**RIOX2 (Ribosomal oxygenase 2) in Homo sapiens (entries 1 to 236 of 472)**

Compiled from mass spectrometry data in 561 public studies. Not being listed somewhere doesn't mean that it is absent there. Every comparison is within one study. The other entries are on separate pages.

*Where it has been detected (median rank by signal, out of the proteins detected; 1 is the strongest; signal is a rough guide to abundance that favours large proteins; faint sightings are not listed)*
  neuroblastoma cells: rank 660 of 3800 (1 study)
  LP-1 cells: rank 1200 of 8100 (1 study)
  CD4+ CAR-T cells: rank 970 of 5100 (1 study)
  LM2 cells: rank 1200 of 7400 (1 study)
  RC-K8 cells: rank 1400 of 7800 (1 study)
  PSN1 cells: rank 1600 of 8900 (1 study)
  ES-2 cells: rank 1100 of 4800 (1 study)
  KYSE-270 cells: rank 1500 of 8300 (1 study)
  HEK293T cells (Homo sapiens with Severe acute respiratory syndrome coronavirus 2): rank 1200 of 5200 (1 study)
  BLM cells: rank 1500 of 7700 (1 study)
  lymphoma cell lines: rank 1700 of 9100 (1 study)
  D283 Med cells: rank 1800 of 9600 (1 study)
  SU.86.86 cells: rank 1800 of 7900 (1 study)
  Mast97 cells: rank 1900 of 8700 (1 study)
  HD-MB03 cells: rank 1300 of 4300 (2 studies, 1200 to 1400)
  KCNR cells: rank 1900 of 8700 (1 study)
  A431 cells: rank 1800 of 7900 (3 studies, 1800 to 2000)
  KM12L4a cells: rank 1500 of 5600 (1 study)
  AMO-1 cells: rank 1500 of 5300 (1 study)
  U1 cells (Homo sapiens with Human immunodeficiency virus 1): rank 1700 of 6400 (1 study)
  SK-N-BE(2) cells (Homo sapiens with Human alphaherpesvirus 3): rank 1600 of 5600 (1 study)
  Huh-7 Lunet cells: rank 1100 of 2700 (1 study)
  activated CD4+ T cells: rank 1300 of 3400 (1 study)
  JJN-3 cells: rank 2000 of 8400 (1 study)
  LUHMES cells: rank 1500 of 4700 (2 studies)
  SW1463 cells: rank 2100 of 8600 (1 study)
  MAST109 cells: rank 2100 of 8700 (1 study)
  SKOV3-IP1 cells: rank 1800 of 6300 (1 study)
  OPM-2 cells: rank 2000 of 8100 (1 study)
  medulloblastoma: rank 2000 of 7700 (2 studies, 1600 to 2400)
  CD8+ CAR-T cells: rank 1800 of 6400 (1 study)
  Huh7 cells (Homo sapiens with SARS coronavirus): rank 1900 of 6500 (1 study)
  U-87 MG cells: rank 2100 of 7900 (2 studies)
  EA.hy926 cells: rank 2100 of 7900 (2 studies, 2000 to 2200)
  MDA-MB-231-LM2 cells: rank 1800 of 5600 (1 study)
  293T cells: rank 2100 of 7600 (1 study)
  293T cells (Homo sapiens with Severe acute respiratory syndrome coronavirus 2): rank 2100 of 7600 (1 study)
  NIH:OVCAR-3 cells: rank 1700 of 4900 (1 study)
  SK-N-BE(2) cells: rank 2000 of 6600 (2 studies, 1500 to 2500)
  NCH82 cells: rank 1300 of 2600 (1 study)
  KM12 cells: rank 1900 of 5500 (2 studies, 1800 to 2000)
  SUM159PT cells: rank 1900 of 5600 (5 studies, 1000 to 2400)
  SK-MEL-147 cells: rank 2300 of 8000 (1 study)
  KG-1 cells: rank 2000 of 6000 (1 study)
  NCI-H1975 cells: rank 2300 of 7900 (1 study)
  Ramos cells: rank 2100 of 6600 (3 studies, 1700 to 2700)
  OMM2.3 cells: rank 1500 of 3300 (1 study)
  SK-MEL-28 cells: rank 2200 of 7000 (2 studies, 1800 to 2500)
  Hs 578T cells: rank 1900 of 5600 (2 studies, 1500 to 2400)
  NCI-H929 cells: rank 2400 of 8500 (1 study)
  Huh7 cells (Homo sapiens with Severe acute respiratory syndrome coronavirus 2): rank 2000 of 5900 (2 studies, 1800 to 2300)
  1321N1 cells: rank 2700 of 11000 (1 study)
  cultured cancer cells: rank 2400 of 8300 (1 study)
  prostate tumor orthograft (Homo sapiens with Mus musculus): rank 1400 of 3000 (1 study)
  medulloblastoma tumor: rank 2400 of 8300 (1 study)
  Huh7 xenograft tumor (Homo sapiens with Mus musculus): rank 1800 of 4400 (1 study)
  OVCAR-3 cells: rank 2500 of 8700 (2 studies, 1900 to 3100)
  OV81.2 cells: rank 2300 of 7200 (1 study)
  MOLM-13 cells: rank 2200 of 6600 (2 studies, 1300 to 3200)
  SeAx cells: rank 1600 of 3500 (1 study)
  RKO cells: rank 2000 of 5600 (8 studies, middle half 1900 to 2200)
  U2OS cells: rank 2200 of 6600 (13 studies, middle half 1900 to 3100)
  U937 cells: rank 2100 of 5800 (5 studies, 1500 to 2400)
  SNU-C5 cells (Homo sapiens with Escherichia coli): rank 2600 of 9100 (1 study)
  HCT116 cells: rank 2100 of 5600 (30 studies, middle half 1600 to 2500)
  GSC456 glioblastoma stem cells: rank 2300 of 7000 (1 study)
  BE(2)-C cells: rank 2400 of 7400 (1 study)
  SCaBER cells: rank 2100 of 5400 (1 study)
  triple-negative breast cancer cells: rank 1400 of 2300 (1 study)
  KG-1a cells: rank 2200 of 6000 (1 study)
  RT-112 cells: rank 1500 of 2600 (1 study)
  HT-29 cells: rank 2500 of 7500 (5 studies, 1600 to 3900)
  OECM-1 cells: rank 2400 of 6700 (1 study)
  MDA-MB-468 cells: rank 2400 of 6700 (3 studies, 2200 to 3100)
  A549 cells (Homo sapiens with Human adenovirus C serotype 5): rank 2200 of 5600 (1 study)
  IMR-32 cells: rank 1600 of 3200 (1 study)
  OCI-Ly1 cells: rank 2600 of 7900 (1 study)
  LNCaP AI cells: rank 2400 of 6700 (1 study)
  prostate cancer cells: rank 2700 of 8400 (2 studies, 2600 to 2700)
  hTERT RPE-1 cells: rank 2600 of 7800 (2 studies, 1700 to 3600)
  MDA-MB-435 cells: rank 1300 of 2000 (1 study)
  Caco-2 cells: rank 2500 of 6800 (3 studies, 2300 to 2600)
  Huh7 cells: rank 2600 of 7400 (9 studies, middle half 2300 to 3200)
  UM-UC-3 cells: rank 1900 of 4100 (2 studies, 1600 to 2300)
  HEK293T cells: rank 2200 of 5600 (36 studies, middle half 1800 to 2700)
  HaCaT cells: rank 2800 of 8400 (3 studies, 2400 to 3100)
  SNU-C5 cells: rank 2700 of 8000 (1 study)
  SiHa cells (Homo sapiens with Human papillomavirus type 16): rank 1900 of 3900 (1 study)
  SF188 cells: rank 1600 of 2800 (1 study)
  A549 cells (Homo sapiens with Simian adenovirus Y25 with Severe acute respiratory syndrome coronavirus 2): rank 2500 of 6400 (1 study)
  MOLT-4 cells: rank 2400 of 6100 (1 study)
  MDA-MB-231 cells: rank 2300 of 5700 (20 studies, middle half 1700 to 3400)
  mobilized peripheral blood CD34+ cells: rank 2800 of 8300 (1 study)
  cancer cell lines: rank 2600 of 6900 (2 studies, 2500 to 2600)
  cervical squamous cell carcinoma cells: rank 2500 of 6300 (1 study)
  RPMI-8226 cells: rank 2500 of 6200 (2 studies, 1900 to 3000)
  NB1 cells: rank 2900 of 8300 (2 studies, 2800 to 2900)
  A431/CCKBR cells: rank 1900 of 3500 (1 study)
  MM.1S cells: rank 2500 of 6100 (6 studies, 1500 to 3500)
  imBMEP-A cells: rank 1900 of 3500 (1 study)
  SEM cells: rank 2900 of 8100 (1 study)
  naive T cells: rank 2400 of 5400 (1 study)
  T2 cells: rank 2200 of 4700 (1 study)
  HCT-15 cells: rank 2400 of 5400 (1 study)
  DLD-1 cells: rank 2000 of 3800 (9 studies, middle half 1800 to 2400)
  Panc-1 cells: rank 2600 of 6600 (5 studies, 2500 to 3500)
  glioma stem cells: rank 3000 of 8500 (2 studies, 1100 to 4900)
  T cells: rank 2100 of 4200 (4 studies, 2100 to 2500)
  SK-N-BE(2)-C cells: rank 2200 of 4700 (1 study)
  Caco-2 cells (Homo sapiens with Severe acute respiratory syndrome coronavirus 2): rank 2500 of 5900 (2 studies, 2300 to 2700)
  143B cells: rank 2200 of 4500 (1 study)
  LNCaP cells: rank 2600 of 6400 (4 studies, 2100 to 2800)
  JeKo-1 cells: rank 2400 of 5500 (1 study)
  HepG2 cells: rank 2900 of 7800 (12 studies, middle half 2700 to 3200)
  SK-BR-3 cells: rank 2500 of 5600 (3 studies, 2100 to 3100)
  Expi293F cells: rank 1900 of 3400 (1 study)
  VM-Cub-1 cells: rank 1600 of 2400 (1 study)
  BT-474 cells: rank 2500 of 5800 (4 studies, 2300 to 3500)
  Huh7 cells (Homo sapiens with MERS coronavirus): rank 2800 of 6900 (1 study)
  Jurkat cells: rank 2700 of 6700 (12 studies, middle half 2500 to 2900)
  BT-20 cells: rank 3000 of 8100 (1 study)
  tumor pericytes: rank 2500 of 5600 (1 study)
  SK-MEL-2 cells: rank 2700 of 6600 (1 study)
  SNU-423 cells: rank 2800 of 6600 (1 study)
  GAMG cells: rank 2800 of 7000 (2 studies, 2700 to 3000)
  CD4+ T cells: rank 3000 of 7700 (2 studies, 2900 to 3100)
  LS1034 cells: rank 3000 of 7900 (1 study)
  HMC3 cells: rank 3100 of 8100 (2 studies, 2700 to 3500)
  A549 cells (Homo sapiens with Influenza A virus): rank 2900 of 7100 (4 studies, 1600 to 5200)
  IMR-90 cells: rank 3000 of 7500 (1 study)
  OVSAHO cells: rank 2500 of 5000 (1 study)
  IGROV1 cells: rank 2500 of 5200 (1 study)
  SCC13 cells: rank 2300 of 4400 (1 study)
  epithelial cells: rank 1900 of 2900 (1 study)
  NCI-H1568 cells: rank 2900 of 7200 (1 study)
  HSC-6 cells: rank 2000 of 3200 (1 study)
  2-cell embryo: rank 2700 of 6100 (1 study)
  hepatocytes: rank 2500 of 5200 (1 study)
  OV231 cells: rank 3000 of 7200 (1 study)
  K029A cells: rank 2900 of 6600 (1 study)
  HT-1080 cells: rank 2900 of 6600 (4 studies, 2200 to 3300)
  PC-3 cells: rank 2900 of 6600 (8 studies, middle half 2500 to 3400)
  HFF-1 cells: rank 2600 of 5400 (1 study)
  leukemic stem/progenitor cells: rank 3100 of 7800 (1 study)
  TIG-3 cells: rank 2900 of 6700 (1 study)
  A375 cells: rank 2800 of 6200 (10 studies, middle half 2700 to 3000)
  HaCaT cells (Homo sapiens with Human alphaherpesvirus 1): rank 2700 of 5800 (1 study)
  HCCLM3 cells: rank 2700 of 5800 (1 study)
  HAP1 cells: rank 3000 of 7100 (10 studies, middle half 2500 to 3900)
  H460 cells: rank 2900 of 6500 (1 study)
  JSQ-3 cells: rank 2000 of 3300 (1 study)
  MIA PaCa-2 cells: rank 2800 of 6100 (8 studies, middle half 2700 to 3000)
  HFF-1 cells (Homo sapiens with Human betaherpesvirus 5): rank 2600 of 5100 (1 study)
  NCI-H23 cells: rank 2800 of 6100 (2 studies, 2400 to 3300)
  ME-1 cells: rank 2800 of 5800 (1 study)
  SK-OV-3 cells: rank 2500 of 4900 (1 study)
  SW620 cells: rank 3000 of 6700 (4 studies, 1800 to 4300)
  Hep3B2.1-7 cells: rank 3000 of 6600 (1 study)
  melanoma cells: rank 3200 of 7400 (1 study)
  bone marrow plasma cells: rank 2600 of 4900 (2 studies, 2100 to 3100)
  articular chondrocytes: rank 3100 of 7200 (1 study)
  Kasumi-1 cells: rank 2500 of 4500 (3 studies, 2200 to 2500)
  MV4-11 cells: rank 3000 of 6700 (4 studies, 2300 to 4000)
  A549 cells: rank 3000 of 6500 (23 studies, middle half 2500 to 3600)
  GP2d cells: rank 2900 of 6200 (1 study)
  HEK293 Flp-In cells: rank 3500 of 8400 (1 study)
  UT-7 cells: rank 2900 of 5900 (1 study)
  A375R cells: rank 2900 of 5600 (1 study)
  RS4;11 cells: rank 2900 of 5800 (1 study)
  gastric cancer cell lines: rank 3300 of 7500 (1 study)
  T-ALL cells: rank 3300 of 7500 (1 study)
  HEK293 cells: rank 3200 of 7100 (29 studies, middle half 2200 to 3700)
  A549-ACE2 cells (Homo sapiens with Severe acute respiratory syndrome coronavirus 2): rank 2900 of 5700 (3 studies, 2000 to 3000)
  BT-549 cells: rank 3200 of 7000 (3 studies, 3000 to 4800)
  MEL202 R625G-DEG cells: rank 3400 of 7900 (1 study)
  VCaP cells: rank 3000 of 6300 (2 studies, 3000 to 3100)
  CD34+ bone marrow cells: rank 2500 of 4100 (1 study)
  OCI-AML3 cells: rank 2500 of 4300 (3 studies, 1400 to 3500)
  A549-ACE2 cells: rank 2900 of 5700 (3 studies, 1900 to 3000)
  MO3.13 cells: rank 2200 of 3100 (1 study)
  KM12C cells: rank 3200 of 6800 (1 study)
  induced regulatory T cells: rank 2300 of 3500 (1 study)
  SH-SY5Y cells: rank 3500 of 8000 (10 studies, middle half 3200 to 4000)
  colon cancer cells: rank 3100 of 6100 (1 study)
  bladder cancer cell lines: rank 2700 of 4900 (1 study)
  BeWo b30 cells: rank 2500 of 4000 (1 study)
  NCI-H660 cells: rank 3800 of 9500 (1 study)
  KBM-7 cells: rank 3400 of 7500 (1 study)
  K562 cells: rank 3300 of 6900 (18 studies, middle half 2500 to 3800)
  A673 cells: rank 3100 of 6300 (1 study)
  MEG-01 cells: rank 3400 of 7400 (1 study)
  pluripotent stem cells: rank 3000 of 5600 (1 study)
  22Rv1 cells: rank 3100 of 6000 (4 studies, 2600 to 3400)
  glioblastoma cells: rank 2900 of 5400 (4 studies, 2100 to 7000)
  JHOC-5 cells: rank 3300 of 6900 (2 studies, 1900 to 4700)
  HEL92.1.7 cells: rank 3000 of 5800 (1 study)
  cancer-associated fibroblasts: rank 3300 of 6700 (2 studies, 3200 to 3300)
  A549-ACE2 cells (Homo sapiens with Severe acute respiratory syndrome-related coronavirus): rank 3000 of 5700 (1 study)
  MFM223 and MDA-MB-231 cells: rank 3300 of 6900 (1 study)
  pancreatic cancer cells: rank 3300 of 7000 (2 studies, 3000 to 3600)
  SKM-1 cells: rank 3100 of 6000 (1 study)
  peripheral blood leukocytes: rank 2600 of 4100 (1 study)
  fibroblasts (Homo sapiens with Human betaherpesvirus 5): rank 3300 of 6900 (1 study)
  ERα-CALUX cells: rank 2800 of 4700 (1 study)
  H4 cells: rank 2900 of 5100 (1 study)
  SK-HEP-1 cells: rank 2400 of 3600 (1 study)
  KURAMOCHI cells: rank 2900 of 5100 (1 study)
  cultured breast cell line: rank 3400 of 6900 (1 study)
  NALM-6 cells: rank 3700 of 8100 (1 study)
  MD55A3 cells: rank 3600 of 7700 (1 study)
  memory T cells: rank 3000 of 5500 (1 study)
  A2780 cells: rank 3500 of 7300 (3 studies, 2500 to 4200)
  MCF10A cells: rank 3500 of 7300 (4 studies, 2100 to 4400)
  SD-1 cells: rank 3100 of 5700 (1 study)
  SW480 cells: rank 3600 of 7400 (6 studies, 1200 to 4700)
  PL-21 cells: rank 3200 of 5700 (1 study)
  LM3 cells: rank 3000 of 5300 (1 study)
  NCI-H2030 cells: rank 3400 of 6500 (2 studies, 3300 to 3400)
  HL-60 cells: rank 3200 of 5700 (3 studies, 1900 to 3200)
  colorectal cancer organoids: rank 3300 of 6200 (1 study)
  KMS-34 cells: rank 2900 of 4700 (1 study)
  MKL-1 cells (Homo sapiens with Merkel cell polyomavirus): rank 2700 of 3900 (1 study)
  exocrine pancreas: rank 3300 of 5800 (2 studies, 3100 to 3500)
  H441 cells: rank 3800 of 7700 (2 studies, 3300 to 4200)
  OCI-AML5 cells: rank 3300 of 5900 (1 study)
  Ewing sarcoma xenograft tumors (Homo sapiens with Mus musculus): rank 3200 of 5600 (1 study)
  bone marrow mesenchymal stem cells: rank 3600 of 7100 (1 study)
  pericytes (Homo sapiens with Human immunodeficiency virus 1 with Severe acute respiratory syndrome coronavirus 2): rank 3500 of 6500 (1 study)
  esophagus: rank 3400 of 5900 (2 studies, 2900 to 3800)
  pericytes: rank 3500 of 6500 (1 study)
  choroid plexus organoids: rank 3500 of 6300 (1 study)
  HEK293A cells: rank 2900 of 4400 (1 study)
  induced pluripotent stem cells: rank 3900 of 7800 (11 studies, middle half 3400 to 4400)
  EOL-1 cells: rank 3400 of 5900 (1 study)
  OE33 cells: rank 3300 of 5500 (1 study)
  EGI-1 cells: rank 3400 of 5800 (1 study)